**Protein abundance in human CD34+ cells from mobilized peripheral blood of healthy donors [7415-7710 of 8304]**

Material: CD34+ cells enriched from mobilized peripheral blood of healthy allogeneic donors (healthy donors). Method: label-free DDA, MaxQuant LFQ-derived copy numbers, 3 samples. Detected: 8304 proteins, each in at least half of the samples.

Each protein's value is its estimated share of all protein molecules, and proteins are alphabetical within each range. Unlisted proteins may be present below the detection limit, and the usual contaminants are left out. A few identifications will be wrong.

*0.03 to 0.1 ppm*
symbol	accession	description
ABL1	P00519	Tyrosine-protein kinase ABL1
ADAD1	Q96M93	Adenosine deaminase domain-containing protein 1
ADAT1	Q9BUB4	tRNA-specific adenosine deaminase 1
ADCY7	P51828	Adenylate cyclase type 7
ADHFE1	Q8IWW8	Hydroxyacid-oxoacid transhydrogenase, mitochondrial
ANKS1B	Q7Z6G8	Ankyrin repeat and sterile alpha motif domain-containing protein 1B
APPL2	Q8NEU8	DCC-interacting protein 13-beta
ARHGAP12	Q8IWW6	Rho GTPase-activating protein 12
ARV1	Q9H2C2	Protein ARV1
ASAP2	O43150	Arf-GAP with SH3 domain, ANK repeat and PH domain-containing protein 2
ATG2A	Q2TAZ0	Autophagy-related protein 2 homolog A
ATN1	P54259	Atrophin-1
ATP13A2	Q9NQ11	Polyamine-transporting ATPase 13A2
AZI2	Q9H6S1	5-azacytidine-induced protein 2
BAHD1	Q8TBE0	Bromo adjacent homology domain-containing 1 protein
BCL2L11	O43521	Bcl-2-like protein 11
BCL9L	Q86UU0	B-cell CLL/lymphoma 9-like protein
BCORL1	Q5H9F3	BCL-6 corepressor-like protein 1
BIRC2	Q13490	Baculoviral IAP repeat-containing protein 2
BRIP1	Q9BX63	Fanconi anemia group J protein
BTN3A1	O00481	Butyrophilin subfamily 3 member A1
C1GALT1	Q9NS00	Glycoprotein-N-acetylgalactosamine 3-beta-galactosyltransferase 1
C6orf89	Q6UWU4	Bombesin receptor-activated protein C6orf89
CALHM2	Q9HA72	Calcium homeostasis modulator protein 2
CARD11	Q9BXL7	Caspase recruitment domain-containing protein 11
CBLB	Q13191	E3 ubiquitin-protein ligase CBL-B
CCDC125	Q86Z20	Coiled-coil domain-containing protein 125
CCDC71	Q8IV32	Coiled-coil domain-containing protein 71
CD93	Q9NPY3	Complement component C1q receptor
CDKN2D	P55273	Cyclin-dependent kinase 4 inhibitor D
CENPI	Q92674	Centromere protein I
CHD9	Q3L8U1	Chromodomain-helicase-DNA-binding protein 9
CHST11	Q9NPF2	Carbohydrate sulfotransferase 11
CMTR2	Q8IYT2	Cap-specific mRNA (nucleoside-2'-O-)-methyltransferase 2
COL7A1	Q02388	Collagen alpha-1(VII) chain
CROT	Q9UKG9	Peroxisomal carnitine O-octanoyltransferase
CTF1	Q16619	Cardiotrophin-1
CYB561	P49447	Transmembrane ascorbate-dependent reductase CYB561
DCLK3	Q9C098	Serine/threonine-protein kinase DCLK3
DMD	P11532	Dystrophin
DNAAF2	Q9NVR5	Protein kintoun
DSG3	P32926	Desmoglein-3
E4F1	Q66K89	Transcription factor E4F1
EFCC1	Q9HA90	EF-hand and coiled-coil domain-containing protein 1
EPSTI1	Q96J88	Epithelial-stromal interaction protein 1
FANCL	Q9NW38	E3 ubiquitin-protein ligase FANCL
FBH1	Q8NFZ0	F-box DNA helicase 1
FBXL17	Q9UF56	F-box/LRR-repeat protein 17
FBXO41	Q8TF61	F-box only protein 41
FKBP10	Q96AY3	Peptidyl-prolyl cis-trans isomerase FKBP10
GID4	Q8IVV7	Glucose-induced degradation protein 4 homolog
GLYATL2	Q8WU03	Glycine N-acyltransferase-like protein 2
HACE1	Q8IYU2	E3 ubiquitin-protein ligase HACE1
HECTD4	Q9Y4D8	Probable E3 ubiquitin-protein ligase HECTD4
HELB	Q8NG08	DNA helicase B
HERC5	Q9UII4	E3 ISG15--protein ligase HERC5
HOOK1	Q9UJC3	Protein Hook homolog 1
HPS4	Q9NQG7	BLOC-3 complex member HPS4
IKZF5	Q9H5V7	Zinc finger protein Pegasus
IL17RA	Q96F46	Interleukin-17 receptor A
KCTD21	Q4G0X4	BTB/POZ domain-containing protein KCTD21
KDM5B	Q9UGL1	Lysine-specific demethylase 5B
KIFC1	Q9BW19	Kinesin-like protein KIFC1
KLHL1	Q9NR64	Kelch-like protein 1
KMT5C	Q86Y97	Histone-lysine N-methyltransferase KMT5C
LCOR	Q96JN0	Ligand-dependent corepressor
LDLR	P01130	Low-density lipoprotein receptor
LMBRD2	Q68DH5	G-protein coupled receptor-associated protein LMBRD2
LRCH2	Q5VUJ6	Leucine-rich repeat and calponin homology domain-containing protein 2
MACIR	Q96GV9	Macrophage immunometabolism regulator
MAPK10	P53779	Mitogen-activated protein kinase 10
MAPK11	Q15759	Mitogen-activated protein kinase 11
MED12L	Q86YW9	Mediator of RNA polymerase II transcription subunit 12-like protein
MED13L	Q71F56	Mediator of RNA polymerase II transcription subunit 13-like
MFSD8	Q8NHS3	Major facilitator superfamily domain-containing protein 8
MIB2	Q96AX9	E3 ubiquitin-protein ligase MIB2
MLLT3	P42568	Protein AF-9
MRTFA	Q969V6	Myocardin-related transcription factor A
MTERF1	Q99551	Transcription termination factor 1, mitochondrial
MTSS2	Q765P7	Protein MTSS 2
MYB	P10242	Transcriptional activator Myb
MYO1C	O00159	Unconventional myosin-Ic
NEK4	P51957	Serine/threonine-protein kinase Nek4
NF1	P21359	Neurofibromin
NGRN	Q9NPE2	Neugrin
NIBAN3	Q86XR2	Protein Niban 3
NKX2-6	A6NCS4	Homeobox protein Nkx-2.6
NOL4	O94818	Nucleolar protein 4
NQO1	P15559	NAD(P)H dehydrogenase [quinone] 1
NRIP1	P48552	Nuclear receptor-interacting protein 1
NSD1	Q96L73	Histone-lysine N-methyltransferase, H3 lysine-36 specific
NT5DC3	Q86UY8	5'-nucleotidase domain-containing protein 3
NUDT7	P0C024	Peroxisomal coenzyme A diphosphatase NUDT7
ORC1	Q13415	Origin recognition complex subunit 1
OSCAR	Q8IYS5	Osteoclast-associated immunoglobulin-like receptor
OVCH1	Q7RTY7	Ovochymase-1
P2RY8	Q86VZ1	S-geranylgeranyl-glutathione receptor P2RY8
PALLD	Q8WX93	Palladin
PAQR7	Q86WK9	Membrane progestin receptor alpha
PDE4DIP	Q5VU43	Myomegalin
PIGW	Q7Z7B1	Glucosaminyl-phosphatidylinositol-acyltransferase PIGW
PIK3CA	P42336	Phosphatidylinositol 4,5-bisphosphate 3-kinase catalytic subunit alpha isoform
PKN3	Q6P5Z2	Serine/threonine-protein kinase N3
PLXNA4	Q9HCM2	Plexin-A4
POM121	Q96HA1	Nuclear envelope pore membrane protein POM 121
PPM1L	Q5SGD2	Protein phosphatase 1L
PRIMPOL	Q96LW4	DNA-directed primase/polymerase protein
PRPF40B	Q6NWY9	Pre-mRNA-processing factor 40 homolog B
PTP4A3	O75365	Protein tyrosine phosphatase type IVA 3
RANBP17	Q9H2T7	Ran-binding protein 17
RASA4	O43374	Ras GTPase-activating protein 4
RASSF3	Q86WH2	Ras association domain-containing protein 3
RELL1	Q8IUW5	RELT-like protein 1
RHBDF2	Q6PJF5	Inactive rhomboid protein 2
RNFT1	Q5M7Z0	E3 ubiquitin-protein ligase RNFT1
RRN3	Q9NYV6	RNA polymerase I-specific transcription initiation factor RRN3
SCARF1	Q14162	Scavenger receptor class F member 1
SDK2	Q58EX2	Protein sidekick-2
SEMA4D	Q92854	Semaphorin-4D
SESN2	P58004	Sestrin-2
SLC25A16	P16260	Solute carrier family 25 member 16
SLC44A4	Q53GD3	Choline transporter-like protein 4
SPIN2A/SPIN2B	Q99865	Spindlin-2A
SPINT1	O43278	Kunitz-type protease inhibitor 1
TDG	Q13569	G/T mismatch-specific thymine DNA glycosylase
TESMIN	Q9Y4I5	Tesmin
TMEM237	Q96Q45	Transmembrane protein 237
TSC22D3	Q99576	TSC22 domain family protein 3
TTC17	Q96AE7	Tetratricopeptide repeat protein 17
TTYH3	Q9C0H2	Protein tweety homolog 3
TXNIP	Q9H3M7	Thioredoxin-interacting protein
USP30	Q70CQ3	Ubiquitin carboxyl-terminal hydrolase 30
WDR19	Q8NEZ3	WD repeat-containing protein 19
WDR54	Q9H977	WD repeat-containing protein 54
WWC3	Q9ULE0	Protein WWC3
ZFAND5	O76080	AN1-type zinc finger protein 5
ZMAT3	Q9HA38	Zinc finger matrin-type protein 3
ZNF439	Q8NDP4	Zinc finger protein 439
ZNF597	Q96LX8	Zinc finger protein 597
ZNF646	O15015	Zinc finger protein 646
ZNF660	Q6AZW8	Zinc finger protein 660
ZNF689	Q96CS4	Zinc finger protein 689
ZNF7	P17097	Zinc finger protein 7
ZNF773	Q6PK81	Zinc finger protein 773
ZSWIM8	A7E2V4	Zinc finger SWIM domain-containing protein 8

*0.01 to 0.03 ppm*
symbol	accession	name
ABHD4	Q8TB40	(Lyso)-N-acylphosphatidylethanolamine lipase
ADAM15	Q13444	Disintegrin and metalloproteinase domain-containing protein 15
ADARB1	P78563	Double-stranded RNA-specific editase 1
ADCY3	O60266	Adenylate cyclase type 3
ALKBH8	Q96BT7	tRNA (carboxymethyluridine(34)-5-O)-methyltransferase ALKBH8
ALLC	Q8N6M5	Probable inactive allantoicase
ALPK1	Q96QP1	Alpha-protein kinase 1
AMBRA1	Q9C0C7	Activating molecule in BECN1-regulated autophagy protein 1
ANKRD50	Q9ULJ7	Ankyrin repeat domain-containing protein 50
ANKRD52	Q8NB46	Serine/threonine-protein phosphatase 6 regulatory ankyrin repeat subunit C
APBA3	O96018	Amyloid-beta A4 precursor protein-binding family A member 3
APH1B	Q8WW43	Gamma-secretase subunit APH-1B
ARG1	P05089	Arginase-1
ASPM	Q8IZT6	Abnormal spindle-like microcephaly-associated protein
ATP8A2	Q9NTI2	Phospholipid-transporting ATPase IB
ATP8B2	P98198	Phospholipid-transporting ATPase ID
ATP9B	O43861	Probable phospholipid-transporting ATPase IIB
BICD1	Q96G01	Protein bicaudal D homolog 1
BLTP3B	A0JNW5	Bridge-like lipid transfer protein family member 3B
BMAL2	Q8WYA1	Basic helix-loop-helix ARNT-like protein 2
BMX	P51813	Cytoplasmic tyrosine-protein kinase BMX
CAMKMT	Q7Z624	Calmodulin-lysine N-methyltransferase
CCDC69	A6NI79	Coiled-coil domain-containing protein 69
CD4	P01730	T-cell surface glycoprotein CD4
CDK14	O94921	Cyclin-dependent kinase 14
CDKL5	O76039	Cyclin-dependent kinase-like 5
CENPE	Q02224	Centromere-associated protein E
CEP78	Q5JTW2	Centrosomal protein of 78 kDa
CFLAR	O15519	CASP8 and FADD-like apoptosis regulator
CHFR	Q96EP1	E3 ubiquitin-protein ligase CHFR
CHMP4C	Q96CF2	Charged multivesicular body protein 4c
CHST10	O43529	Carbohydrate sulfotransferase 10
COL6A1	P12109	Collagen alpha-1(VI) chain
CSGALNACT2	Q8N6G5	Chondroitin sulfate N-acetylgalactosaminyltransferase 2
CSNK1G1	Q9HCP0	Casein kinase I isoform gamma-1
CTC1	Q2NKJ3	CST complex subunit CTC1
CYP4F22	Q6NT55	Ultra-long-chain fatty acid omega-hydroxylase
DDHD1	Q8NEL9	Phospholipase DDHD1
DHX58	Q96C10	ATP-dependent RNA helicase DHX58
DISC1	Q9NRI5	Disrupted in schizophrenia 1 protein
DNAJC16	Q9Y2G8	DnaJ homolog subfamily C member 16
DOCK9	Q9BZ29	Dedicator of cytokinesis protein 9
DVL3	Q92997	Segment polarity protein dishevelled homolog DVL-3
EMILIN2	Q9BXX0	EMILIN-2
EVI5L	Q96CN4	EVI5-like protein
FANCG	O15287	Fanconi anemia group G protein
FBRSL1	Q9HCM7	Fibrosin-1-like protein
FER	P16591	Tyrosine-protein kinase Fer
FNDC1	Q4ZHG4	Fibronectin type III domain-containing protein 1
FNIP1	Q8TF40	Folliculin-interacting protein 1
FRY	Q5TBA9	Protein furry homolog
FSD1L	Q9BXM9	FSD1-like protein
GALNT12	Q8IXK2	Polypeptide N-acetylgalactosaminyltransferase 12
GALNT3	Q14435	Polypeptide N-acetylgalactosaminyltransferase 3
GGT7	Q9UJ14	Glutathione hydrolase 7
GKAP1	Q5VSY0	G kinase-anchoring protein 1
GLMP	Q8WWB7	Glycosylated lysosomal membrane protein
GOLM1	Q8NBJ4	Golgi membrane protein 1
GPATCH2	Q9NW75	G patch domain-containing protein 2
GPATCH2L	Q9NWQ4	G patch domain-containing protein 2-like
GPBP1	Q86WP2	Vasculin
GPBP1L1	Q9HC44	Vasculin-like protein 1
GPSM2	P81274	G-protein-signaling modulator 2
HABP4	Q5JVS0	Intracellular hyaluronan-binding protein 4
HELZ2	Q9BYK8	3'-5' exoribonuclease HELZ2
HEXIM2	Q96MH2	Protein HEXIM2
HLCS	P50747	Biotin--protein ligase
HOMER3	Q9NSC5	Homer protein homolog 3
IGFLR1	Q9H665	IGF-like family receptor 1
ITIH4	Q14624	Inter-alpha-trypsin inhibitor heavy chain H4
JAK2	O60674	Tyrosine-protein kinase JAK2
KANK1	Q14678	KN motif and ankyrin repeat domain-containing protein 1
KIF17	Q9P2E2	Kinesin-like protein KIF17
KMT2E	Q8IZD2	Inactive histone-lysine N-methyltransferase 2E
LMBRD1	Q9NUN5	Lysosomal cobalamin transport escort protein LMBD1
LRR1	Q96L50	Leucine-rich repeat protein 1
LYSMD1	Q96S90	LysM and putative peptidoglycan-binding domain-containing protein 1
MACC1	Q6ZN28	Metastasis-associated in colon cancer protein 1
MAP1B	P46821	Microtubule-associated protein 1B
MAP3K1	Q13233	Mitogen-activated protein kinase kinase kinase 1
MAPK8IP3	Q9UPT6	C-Jun-amino-terminal kinase-interacting protein 3
MASTL	Q96GX5	Serine/threonine-protein kinase greatwall
MBLAC1	A4D2B0	Metallo-beta-lactamase domain-containing protein 1
MCUB	Q9NWR8	Calcium uniporter regulatory subunit MCUb, mitochondrial
MDM4	O15151	Protein Mdm4
MERTK	Q12866	Tyrosine-protein kinase Mer
MFSD3	Q96ES6	Major facilitator superfamily domain-containing protein 3
MICALL2	Q8IY33	MICAL-like protein 2
MRS2	Q9HD23	Magnesium transporter MRS2 homolog, mitochondrial
MYH14	Q7Z406	Myosin-14
NIPA2	Q8N8Q9	Magnesium transporter NIPA2
ORMDL3	Q8N138	ORM1-like protein 3
OTUD5	Q96G74	OTU domain-containing protein 5
P4HTM	Q9NXG6	Transmembrane prolyl 4-hydroxylase
PAQR3	Q6TCH7	Progestin and adipoQ receptor family member 3
PEX13	Q92968	Peroxisomal membrane protein PEX13
PFKFB1	P16118	6-phosphofructo-2-kinase/fructose-2,6-bisphosphatase 1
PGR	P06401	Progesterone receptor
PITPNM2	Q9BZ72	Membrane-associated phosphatidylinositol transfer protein 2
PLEKHM1	Q9Y4G2	Pleckstrin homology domain-containing family M member 1
POU4F1	Q01851	POU domain, class 4, transcription factor 1
PRKCZ	Q05513	Protein kinase C zeta type
PROSER1	Q86XN7	Proline and serine-rich protein 1
PUSL1	Q8N0Z8	tRNA pseudouridine synthase-like 1
QSOX1	O00391	Sulfhydryl oxidase 1
RAB11FIP4	Q86YS3	Rab11 family-interacting protein 4
RBL1	P28749	Retinoblastoma-like protein 1
RCBTB2	O95199	RCC1 and BTB domain-containing protein 2
RNF146	Q9NTX7	E3 ubiquitin-protein ligase RNF146
RWDD3	Q9Y3V2	RWD domain-containing protein 3
SACS	Q9NZJ4	Sacsin
SCD	O00767	Stearoyl-CoA desaturase
SCNM1	Q9BWG6	Sodium channel modifier 1
SERPINF1	P36955	Pigment epithelium-derived factor
SH2B2	O14492	SH2B adapter protein 2
SHISA6	Q6ZSJ9	Protein shisa-6
SKA1	Q96BD8	SKA complex subunit 1
SLC25A32	Q9H2D1	Solute carrier family 25 member 32
SLC2A6	Q9UGQ3	Solute carrier family 2, facilitated glucose transporter member 6
SLC35B1	P78383	Solute carrier family 35 member B1
SLC35C2	Q9NQQ7	Solute carrier family 35 member C2
SLC43A1	O75387	Large neutral amino acids transporter small subunit 3
SPTBN4	Q9H254	Spectrin beta chain, non-erythrocytic 4
SRGAP3	O43295	SLIT-ROBO Rho GTPase-activating protein 3
STRADA	Q7RTN6	STE20-related kinase adapter protein alpha
TECPR2	O15040	Tectonin beta-propeller repeat-containing protein 2
TIMP2	P16035	Metalloproteinase inhibitor 2
TLR10	Q9BXR5	Toll-like receptor 10
TM6SF1	Q9BZW5	Transmembrane 6 superfamily member 1
TMEM186	Q96B77	Transmembrane protein 186
TMEM87B	Q96K49	Transmembrane protein 87B
TNFRSF1B	P20333	Tumor necrosis factor receptor superfamily member 1B
TSPAN33	Q86UF1	Tetraspanin-33
TSR3	Q9UJK0	18S rRNA aminocarboxypropyltransferase
UBE3B	Q7Z3V4	Ubiquitin-protein ligase E3B
USP42	Q9H9J4	Ubiquitin carboxyl-terminal hydrolase 42
YY1AP1	Q9H869	YY1-associated protein 1
ZDHHC18	Q9NUE0	Palmitoyltransferase ZDHHC18
ZDHHC6	Q9H6R6	Palmitoyltransferase ZDHHC6
ZEB1	P37275	Zinc finger E-box-binding homeobox 1
ZFYVE16	Q7Z3T8	Zinc finger FYVE domain-containing protein 16
ZKSCAN3	Q9BRR0	Zinc finger protein with KRAB and SCAN domains 3
ZNF189	O75820	Zinc finger protein 189
ZNF407	Q9C0G0	Zinc finger protein 407
ZNF564	Q8TBZ8	Zinc finger protein 564
ZNF567	Q8N184	Zinc finger protein 567
ZNF568	Q3ZCX4	Zinc finger protein 568
ZNF625	Q96I27	Zinc finger protein 625
ZNF628	Q5EBL2	Zinc finger protein 628
ZNF639	Q9UID6	Zinc finger protein 639
ZSWIM9	Q86XI8	Uncharacterized protein ZSWIM9